# Interferon gamma versus vehicle in human colorectal cancer patient-derived organoids [1-208 of 417]

Colorectal cancer organoids derived from different patients were treated for 48 hours with interferon gamma or with DMSO vehicle, and whole-cell proteomes were compared within each organoid line. Interferon gamma signals through JAK1/2 and STAT1 to induce IRF1 and a broad set of genes for antigen processing and presentation. These include the immunoproteasome subunits that replace constitutive catalytic subunits, and HLA molecules.

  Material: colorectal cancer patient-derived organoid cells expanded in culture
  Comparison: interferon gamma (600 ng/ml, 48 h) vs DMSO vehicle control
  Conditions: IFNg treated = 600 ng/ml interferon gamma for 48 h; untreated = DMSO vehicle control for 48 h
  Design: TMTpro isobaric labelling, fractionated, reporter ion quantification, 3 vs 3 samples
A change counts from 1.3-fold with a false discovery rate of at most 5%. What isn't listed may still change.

Of 6221 proteins compared, 230 were higher and 187 lower in “IFNg treated” than in “untreated”.

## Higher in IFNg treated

| Symbol | Description | Factor | Same direction in | q |
| --- | --- | --- | --- | --- |
| UBE2L6 | Ubiquitin/ISG15-conjugating enzyme E2 L6 | 60x | 3/3 | 0.006 |
| UBD | Ubiquitin D | 53x | 3/3 | 0.05 |
| HLA-DRA | HLA class II histocompatibility antigen, DR alpha chain | 46x | 3/3 | 0.02 |
| GBP5 | Guanylate-binding protein 5 | 44x | 3/3 | 0.01 |
| IDO1 | Indoleamine 2,3-dioxygenase 1 | 41x | 3/3 | 0.01 |
| ICAM1 | Intercellular adhesion molecule 1 | 34x | 3/3 | 0.006 |
| GBP1 | Guanylate-binding protein 1 | 34x | 3/3 | 0.005 |
| SERPING1 | Plasma protease C1 inhibitor | 32x | 3/3 | 0.01 |
| IFI16 | Gamma-interferon-inducible protein 16 | 29x | 3/3 | 0.02 |
| WARS1 | Tryptophan--tRNA ligase, cytoplasmic | 29x | 3/3 | 0.006 |
| APOL2 | Apolipoprotein L2 | 23x | 3/3 | 0.006 |
| GBP2 | Guanylate-binding protein 2 | 20x | 3/3 | 0.006 |
| GBP4 | Guanylate-binding protein 4 | 18x | 3/3 | 0.003 |
| EPSTI1 | Epithelial-stromal interaction protein 1 | 14x | 3/3 | 0.006 |
| PLAUR | Urokinase plasminogen activator surface receptor | 14x | 2/2 | 0.01 |
| IRF1 | Interferon regulatory factor 1 | 13x | 3/3 | 0.006 |
| CASP1 | Caspase-1 | 12x | 3/3 | 0.02 |
| NLRC5 | Protein NLRC5 | 11x | 3/3 | 0.005 |
| ISG20 | Interferon-stimulated gene 20 kDa protein | 9.6x | 3/3 | 0.006 |
| PSMB10 | Proteasome subunit beta type-10 | 9.6x | 3/3 | 0.02 |
| PSMB9 | Proteasome subunit beta type-9 | 9.6x | 3/3 | 0.03 |
| LAMP3 | Lysosome-associated membrane glycoprotein 3 | 9.3x | 3/3 | 0.03 |
| HLA-F | HLA class I histocompatibility antigen, alpha chain F | 9.3x | 3/3 | 0.03 |
| GSDMB | Gasdermin-B | 9.1x | 3/3 | 0.006 |
| IFIT5 | Interferon-induced protein with tetratricopeptide repeats 5 | 9x | 3/3 | 0.006 |
| OAS2 | 2'-5'-oligoadenylate synthase 2 | 8.8x | 3/3 | 0.02 |
| TRIM22 | E3 ubiquitin-protein ligase TRIM22 | 8.5x | 3/3 | 0.02 |
| C2 | Complement C2 | 8.4x | 3/3 | 0.04 |
| IFIT3 | Interferon-induced protein with tetratricopeptide repeats 3 | 8.2x | 3/3 | 0.03 |
| TGM2 | Protein-glutamine gamma-glutamyltransferase 2 | 8.1x | 3/3 | 0.01 |
| H2AC25 | Histone H2A type 3 | 7.6x | 3/3 | 0.05 |
| IFI35 | Interferon-induced 35 kDa protein | 7.4x | 3/3 | 0.02 |
| STAT1 | Signal transducer and activator of transcription 1-alpha/beta | 7.3x | 3/3 | 0.003 |
| B2M | Beta-2-microglobulin | 7.2x | 3/3 | 0.03 |
| CTSS | Cathepsin S | 7.1x | 3/3 | 0.004 |
| HLA-DRB1 | HLA class II histocompatibility antigen, DRB1 beta chain | 7.1x | 3/3 | 0.006 |
| PARP9 | Protein mono-ADP-ribosyltransferase PARP9 | 6.9x | 3/3 | 0.01 |
| APOL6 | Apolipoprotein L6 | 6.5x | 3/3 | 0.02 |
| TAP1 | Antigen peptide transporter 1 | 6.3x | 3/3 | 0.006 |
| MUC1 | Mucin-1 | 6.3x | 3/3 | 0.02 |
| BTN3A1 | Butyrophilin subfamily 3 member A1 | 6.1x | 3/3 | 0.01 |
| NMI | N-myc-interactor | 6x | 3/3 | 0.02 |
| LAP3 | Cytosol aminopeptidase | 5.9x | 3/3 | 0.01 |
| HLA-E | HLA class I histocompatibility antigen, alpha chain E | 5.8x | 3/3 | 0.03 |
| SDCBP2 | Syntenin-2 | 5.5x | 3/3 | 0.04 |
| IFRD1 | Interferon-related developmental regulator 1 | 5.5x | 3/3 | 0.003 |
| NIBAN1 | Protein Niban 1 | 5.4x | 3/3 | 0.04 |
| IRF9 | Interferon regulatory factor 9 | 5.3x | 3/3 | 0.02 |
| TRIM31 | E3 ubiquitin-protein ligase TRIM31 | 5x | 3/3 | 0.04 |
| IFIH1 | Interferon-induced helicase C domain-containing protein 1 | 5x | 3/3 | 0.01 |
| LGMN | Legumain | 4.8x | 3/3 | 0.02 |
| CPA2 | Carboxypeptidase A2 | 4.6x | 3/3 | 0.04 |
| CEACAM5 | Cell adhesion molecule CEACAM5 | 4.6x | 3/3 | 0.007 |
| PARP14 | Protein mono-ADP-ribosyltransferase PARP14 | 4.6x | 3/3 | 0.005 |
| JUNB | Transcription factor JunB | 4.5x | 3/3 | 0.006 |
| SP110 | Sp110 nuclear body protein | 4.4x | 3/3 | 0.02 |
| HLA-DPB1 | HLA class II histocompatibility antigen, DP beta 1 chain | 4.4x | 3/3 | 0.02 |
| DTX3L | E3 ubiquitin-protein ligase DTX3L | 4.3x | 3/3 | 0.006 |
| TAP2 | Antigen peptide transporter 2 | 4.2x | 3/3 | 0.01 |
| RNF213 | E3 ubiquitin-protein ligase RNF213 | 4.1x | 3/3 | 0.01 |
| SP100 | Nuclear autoantigen Sp-100 | 4x | 3/3 | 0.01 |
| PML | Protein PML | 4x | 3/3 | 0.003 |
| TNFRSF21 | Tumor necrosis factor receptor superfamily member 21 | 4x | 3/3 | 0.04 |
| TRIM15 | E3 ubiquitin-protein ligase TRIM15 | 4x | 3/3 | 0.02 |
| CEACAM1 | Cell adhesion molecule CEACAM1 | 3.8x | 3/3 | 0.05 |
| SAMHD1 | Deoxynucleoside triphosphate triphosphohydrolase SAMHD1 | 3.7x | 3/3 | 0.02 |
| OPTN | Optineurin | 3.7x | 3/3 | 0.02 |
| NAMPT | Nicotinamide phosphoribosyltransferase | 3.5x | 3/3 | 0.006 |
| CBR3 | Carbonyl reductase [NADPH] 3 | 3.5x | 3/3 | 0.03 |
| CLIC5 | Chloride intracellular channel protein 5 | 3.4x | 3/3 | 0.01 |
| TLR3 | Toll-like receptor 3 | 3.3x | 3/3 | 0.04 |
| TAPBP | Tapasin | 3.3x | 3/3 | 0.03 |
| HLA-A | HLA class I histocompatibility antigen, A alpha chain | 3.3x | 3/3 | 0.03 |
| PARP10 | Protein mono-ADP-ribosyltransferase PARP10 | 3.3x | 3/3 | 0.02 |
| NUB1 | NEDD8 ultimate buster 1 | 3.2x | 3/3 | 0.006 |
| ISG15 | Ubiquitin-like protein ISG15 | 3.1x | 3/3 | 0.05 |
| PSMB8 | Proteasome subunit beta type-8 | 3.1x | 3/3 | 0.02 |
| HELZ2 | 3'-5' exoribonuclease HELZ2 | 3.1x | 3/3 | 0.03 |
| SLFN5 | Schlafen family member 5 | 3x | 3/3 | 0.04 |
| RBCK1 | RanBP-type and C3HC4-type zinc finger-containing protein 1 | 3x | 3/3 | 0.006 |
| NT5C3A | Cytosolic 5'-nucleotidase 3A | 2.9x | 3/3 | 0.01 |
| TMSB4X | Thymosin beta-4 | 2.8x | 3/3 | 0.04 |
| PANX1 | Pannexin-1 | 2.8x | 3/3 | 0.04 |
| S100P | Protein S100-P | 2.8x | 3/3 | 0.04 |
| MX1 | Interferon-induced GTP-binding protein Mx1 | 2.7x | 3/3 | 0.05 |
| PSME2 | Proteasome activator complex subunit 2 | 2.7x | 3/3 | 0.005 |
| STAT2 | Signal transducer and activator of transcription 2 | 2.7x | 3/3 | 0.02 |
| CEBPB | CCAAT/enhancer-binding protein beta | 2.6x | 3/3 | 0.02 |
| INAVA | Innate immunity activator protein | 2.6x | 3/3 | 0.009 |
| GDF15 | Growth/differentiation factor 15 | 2.5x | 3/3 | 0.04 |
| TCF7L2 | Transcription factor 7-like 2 | 2.5x | 3/3 | 0.05 |
| CASP7 | Caspase-7 | 2.4x | 3/3 | 0.05 |
| NCOA7 | Nuclear receptor coactivator 7 | 2.4x | 3/3 | 0.02 |
| RAB11FIP4 | Rab11 family-interacting protein 4 | 2.4x | 3/3 | 0.02 |
| CASP10 | Caspase-10 | 2.3x | 3/3 | 0.05 |
| GTPBP2 | GTP-binding protein 2 | 2.3x | 3/3 | 0.01 |
| STOM | Stomatin | 2.3x | 3/3 | 0.05 |
| ERAP2 | Endoplasmic reticulum aminopeptidase 2 | 2.3x | 3/3 | 0.03 |
| RIOK3 | Serine/threonine-protein kinase RIO3 | 2.3x | 3/3 | 0.03 |
| CIR1 | Corepressor interacting with RBPJ 1 | 2.3x | 3/3 | 0.02 |
| SFXN4 | Sideroflexin-4 | 2.3x | 3/3 | 0.03 |
| PSME1 | Proteasome activator complex subunit 1 | 2.2x | 3/3 | 0.006 |
| FAM107B | Protein FAM107B | 2.2x | 3/3 | 0.02 |
| SETD7 | Histone-lysine N-methyltransferase SETD7 | 2.2x | 3/3 | 0.03 |

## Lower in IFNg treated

| Gene | Protein | Factor | Same direction in | q |
| --- | --- | --- | --- | --- |
| MEP1A | Meprin A subunit alpha | 6x | 3/3 | 0.03 |
| SCD | Stearoyl-CoA desaturase | 4.2x | 3/3 | 0.01 |
| UBE2T | Ubiquitin-conjugating enzyme E2 T | 3.8x | 3/3 | 0.02 |
| HSD3B2 | 3 beta-hydroxysteroid dehydrogenase/Delta 5-->4-isomerase type 2 | 3.7x | 3/3 | 0.02 |
| RRM2 | Ribonucleoside-diphosphate reductase subunit M2 | 3.7x | 3/3 | 0.006 |
| HMGCR | 3-hydroxy-3-methylglutaryl-coenzyme A reductase | 3.6x | 3/3 | 0.02 |
| SORT1 | Sortilin | 3.5x | 3/3 | 0.02 |
| PALM3 | Paralemmin-3 | 3.4x | 3/3 | 0.02 |
| SLBP | Histone RNA hairpin-binding protein | 3.4x | 2/2 | 0.05 |
| HMCES | Abasic site processing protein HMCES | 3.2x | 3/3 | 0.02 |
| CHEK1 | Serine/threonine-protein kinase Chk1 | 3x | 3/3 | 0.02 |
| DEFA5 | Defensin alpha 5 | 3x | 2/2 | 0.04 |
| SFXN5 | Sideroflexin-5 | 2.9x | 3/3 | 0.03 |
| GMNN | Geminin | 2.9x | 3/3 | 0.04 |
| TMEM184A | Transmembrane protein 184A | 2.8x | 3/3 | 0.05 |
| MSMO1 | Methylsterol monooxygenase 1 | 2.7x | 3/3 | 0.05 |
| GPAT4 | Glycerol-3-phosphate acyltransferase 4 | 2.7x | 3/3 | 0.02 |
| TRABD2A | Metalloprotease TIKI1 | 2.6x | 3/3 | 0.04 |
| GPSM2 | G-protein-signaling modulator 2 | 2.6x | 3/3 | 0.02 |
| PSMB6 | Proteasome subunit beta type-6 | 2.5x | 3/3 | 0.01 |
| MTARC1 | Mitochondrial amidoxime-reducing component 1 | 2.5x | 3/3 | 0.05 |
| CUEDC2 | CUE domain-containing protein 2 | 2.5x | 3/3 | 0.02 |
| FCGRT | IgG receptor FcRn large subunit p51 | 2.5x | 3/3 | 0.02 |
| PBXIP1 | Pre-B-cell leukemia transcription factor-interacting protein 1 | 2.4x | 3/3 | 0.04 |
| TRAF5 | TNF receptor-associated factor 5 | 2.4x | 3/3 | 0.04 |
| CYP51A1 | Lanosterol 14-alpha demethylase | 2.3x | 3/3 | 0.03 |
| SORL1 | Sortilin-related receptor | 2.3x | 3/3 | 0.04 |
| OCC1 | Overexpressed in colon carcinoma 1 protein | 2.3x | 3/3 | 0.04 |
| CPNE2 | Copine-2 | 2.2x | 3/3 | 0.02 |
| PSMB5 | Proteasome subunit beta type-5 | 2.2x | 3/3 | 0.01 |
| KDM4C | Lysine-specific demethylase 4C | 2.2x | 3/3 | 0.05 |
| APPL2 | DCC-interacting protein 13-beta | 2.2x | 3/3 | 0.02 |
| FBP1 | Fructose-1,6-bisphosphatase 1 | 2.2x | 3/3 | 0.04 |
| SDC1 | Syndecan-1 | 2.2x | 3/3 | 0.04 |
| NEU1 | Sialidase-1 | 2.1x | 3/3 | 0.05 |
| CTSH | Pro-cathepsin H | 2.1x | 3/3 | 0.03 |
| PTK7 | Inactive tyrosine-protein kinase 7 | 2.1x | 3/3 | 0.03 |
| NDRG2 | Protein NDRG2 | 2.1x | 3/3 | 0.02 |
| PFKFB4 | 6-phosphofructo-2-kinase/fructose-2,6-bisphosphatase 4 | 2.1x | 3/3 | 0.05 |
| ROCK2 | Rho-associated protein kinase 2 | 2.1x | 3/3 | 0.05 |
| SQLE | Squalene monooxygenase | 2.1x | 3/3 | 0.04 |
| PSMB7 | Proteasome subunit beta type-7 | 2.1x | 3/3 | 0.03 |
| FBXL6 | F-box/LRR-repeat protein 6 | 2.1x | 3/3 | 0.04 |
| AAGAB | Alpha- and gamma-adaptin-binding protein p34 | 2.1x | 3/3 | 0.05 |
| EIF4EBP2 | Eukaryotic translation initiation factor 4E-binding protein 2 | 2.1x | 3/3 | 0.05 |
| DHRS1 | Dehydrogenase/reductase SDR family member 1 | 2.1x | 3/3 | 0.03 |
| DAPK2 | Death-associated protein kinase 2 | 2.1x | 3/3 | 0.05 |
| SATB2 | DNA-binding protein SATB2 | 2.1x | 3/3 | 0.04 |
| SUN2 | SUN domain-containing protein 2 | 2.1x | 3/3 | 0.05 |
| TGFBRAP1 | Transforming growth factor-beta receptor-associated protein 1 | 2x | 3/3 | 0.05 |
| TDP2 | Tyrosyl-DNA phosphodiesterase 2 | 2x | 3/3 | 0.05 |
| PLD3 | 5'-3' exonuclease PLD3 | 2x | 3/3 | 0.04 |
| CETN3 | Centrin-3 | 2x | 3/3 | 0.01 |
| NT5DC2 | 5'-nucleotidase domain-containing protein 2 | 2x | 3/3 | 0.02 |
| PPP2R1B | Serine/threonine-protein phosphatase 2A 65 kDa regulatory subunit A beta isoform | 2x | 3/3 | 0.05 |
| GGA2 | ADP-ribosylation factor-binding protein GGA2 | 2x | 3/3 | 0.02 |
| MBOAT7 | Membrane-bound acylglycerophosphatidylinositol O-acyltransferase MBOAT7 | 2x | 3/3 | 0.02 |
| UNG | Uracil-DNA glycosylase | 2x | 3/3 | 0.02 |
| SUOX | Sulfite oxidase, mitochondrial | 2x | 3/3 | 0.05 |
| ERBB2 | Receptor tyrosine-protein kinase erbB-2 | 2x | 3/3 | 0.05 |
| RBP2 | Retinol-binding protein 2 | 1.9x | 3/3 | 0.05 |
| LPCAT2 | Lysophosphatidylcholine acyltransferase 2 | 1.9x | 3/3 | 0.02 |
| GLUL | Glutamine synthetase | 1.9x | 3/3 | 0.03 |
| P4HA1 | Prolyl 4-hydroxylase subunit alpha-1 | 1.9x | 3/3 | 0.03 |
| ERG28 | Ergosterol biosynthetic protein 28 homolog | 1.9x | 3/3 | 0.05 |
| IYD | Iodotyrosine deiodinase 1 | 1.9x | 3/3 | 0.05 |
| SYT7 | Synaptotagmin-7 | 1.9x | 3/3 | 0.05 |
| SBNO1 | Protein strawberry notch homolog 1 | 1.9x | 3/3 | 0.02 |
| DAG1 | Dystroglycan 1 | 1.8x | 3/3 | 0.04 |
| NOTCH1 | Neurogenic locus notch homolog protein 1 | 1.8x | 3/3 | 0.05 |
| PALD1 | Paladin | 1.8x | 3/3 | 0.04 |
| ZMYM3 | Zinc finger MYM-type protein 3 | 1.8x | 3/3 | 0.05 |
| DPYSL2 | Dihydropyrimidinase-related protein 2 | 1.8x | 3/3 | 0.02 |
| ZFPM1 | Zinc finger protein ZFPM1 | 1.8x | 3/3 | 0.05 |
| OAT | Ornithine aminotransferase, mitochondrial | 1.8x | 3/3 | 0.05 |
| GABARAP | Gamma-aminobutyric acid receptor-associated protein | 1.8x | 3/3 | 0.05 |
| OXR1 | Oxidation resistance protein 1 | 1.8x | 3/3 | 0.02 |
| SMIM12 | Small integral membrane protein 12 | 1.8x | 3/3 | 0.04 |
| TESC | Calcineurin B homologous protein 3 | 1.8x | 3/3 | 0.04 |
| VILL | Villin-like protein | 1.8x | 3/3 | 0.01 |
| C4orf33 | UPF0462 protein C4orf33 | 1.8x | 3/3 | 0.05 |
| ATAD2 | ATPase family AAA domain-containing protein 2 | 1.8x | 3/3 | 0.02 |
| AKT1 | RAC-alpha serine/threonine-protein kinase | 1.8x | 3/3 | 0.04 |
| HSPB1 | Heat shock protein beta-1 | 1.8x | 3/3 | 0.05 |
| ADI1 | Acireductone dioxygenase | 1.8x | 3/3 | 0.02 |
| TMA7 | Translation machinery-associated protein 7 | 1.8x | 3/3 | 0.04 |
| HSD17B11 | Estradiol 17-beta-dehydrogenase 11 | 1.8x | 3/3 | 0.05 |
| SMAD5 | Mothers against decapentaplegic homolog 5 | 1.7x | 3/3 | 0.05 |
| GUCY2C | Guanylyl cyclase C | 1.7x | 3/3 | 0.02 |
| PLEKHJ1 | Pleckstrin homology domain-containing family J member 1 | 1.7x | 3/3 | 0.04 |
| GATA6 | Transcription factor GATA-6 | 1.7x | 3/3 | 0.05 |
| LIG1 | DNA ligase 1 | 1.7x | 3/3 | 0.04 |
| POLA2 | DNA polymerase alpha subunit B | 1.7x | 3/3 | 0.04 |
| IGBP1 | Immunoglobulin-binding protein 1 | 1.7x | 3/3 | 0.04 |
| QPRT | Nicotinate-nucleotide pyrophosphorylase [carboxylating] | 1.7x | 3/3 | 0.02 |
| PRMT7 | Protein arginine N-methyltransferase 7 | 1.7x | 3/3 | 0.05 |
| FBXL12 | F-box/LRR-repeat protein 12 | 1.7x | 3/3 | 0.05 |
| FARP1 | FERM, ARHGEF and pleckstrin domain-containing protein 1 | 1.7x | 3/3 | 0.03 |
| MAGED2 | Melanoma-associated antigen D2 | 1.7x | 3/3 | 0.04 |
| ACSL4 | Long-chain-fatty-acid--CoA ligase 4 | 1.7x | 3/3 | 0.02 |
| BRAT1 | Integrator complex assembly factor BRAT1 | 1.7x | 3/3 | 0.04 |
| PHF8 | Histone lysine demethylase PHF8 | 1.7x | 3/3 | 0.04 |
| LSS | Lanosterol synthase | 1.7x | 3/3 | 0.04 |
| MANBA | Beta-mannosidase | 1.7x | 3/3 | 0.04 |

The most strongly induced proteins are classic interferon gamma targets: guanylate-binding proteins, IDO1 and WARS1, IRF1, NLRC5, HLA-DRA, UBE2L6, and the immunoproteasome subunits PSMB9 and PSMB10, while the constitutive subunit PSMB6 falls. On the lower side are cholesterol-synthesis enzymes (HMGCR, MSMO1, CYP51A1), the fatty-acid desaturase SCD, and S-phase and DNA replication proteins (RRM2, CHEK1, GMNN, SLBP, LIG1), consistent with the anti-proliferative effect of the cytokine. The organoid lines come from different patients, so the comparison is made within each line.